# Staphylococcus aureus Pathogenicity island protein (SAUSA300_0807) [A0A0H2XH41]

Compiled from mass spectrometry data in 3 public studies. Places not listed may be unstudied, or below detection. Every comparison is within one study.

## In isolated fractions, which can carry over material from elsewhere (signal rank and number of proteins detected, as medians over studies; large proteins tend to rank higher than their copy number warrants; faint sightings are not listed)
cultured cells, culture medium [no. 160 of 1400 (1 study)]

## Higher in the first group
6 µM L15 (5 h) vs DMSO [Staphylococcus aureus USA300 Lac (JE2) cells]: 7.6x (n=4)
growth in milk vs growth on BHI [Staphylococcus aureus JE2 (MRSA) cultures grown on agar]: 13x (n=5)
growth in milk vs growth on bovine serum [Staphylococcus aureus JE2 (MRSA) cultures grown on agar]: 11x (n=5)

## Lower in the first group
6 h vs 3 h of growth [secreted proteins from Staphylococcus aureus USA300 LAC cultures grown in TSB]: 6.5x (n=4)
16 h vs 3 h of growth [secreted proteins from Staphylococcus aureus USA300 LAC cultures grown in TSB]: 9.2x (n=4)